Trypanosoma cruzi Tc00.1047053510149.80 – ABC transporter, putative [Q4DHQ7]

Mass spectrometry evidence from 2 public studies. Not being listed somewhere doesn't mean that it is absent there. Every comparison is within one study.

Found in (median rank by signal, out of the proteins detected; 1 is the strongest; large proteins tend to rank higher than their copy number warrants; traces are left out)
  amastigotes: no. 210 of 4700 (1 study)
  epimastigotes: no. 1100 of 7500 (1 study)
  cultured cells: no. 720 of 1900 (1 study)
  trypomastigotes: no. 1400 of 3400 (1 study)

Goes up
  amastigote vs epimastigote stage [Trypanosoma cruzi CL Brener parasites]: 5.1-fold (n=8)